Kinetochore protein Spc24 (SPC24) in Sus scrofa

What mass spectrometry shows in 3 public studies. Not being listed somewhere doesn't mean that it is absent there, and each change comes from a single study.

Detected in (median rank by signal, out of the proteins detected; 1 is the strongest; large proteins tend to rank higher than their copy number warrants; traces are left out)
- pancreatic ductal organoids	no. 4100 of 8300 (1 study)
- liver	no. 3700 of 5600 (1 study)
- anterior pituitary cells	no. 4100 of 6400 (1 study)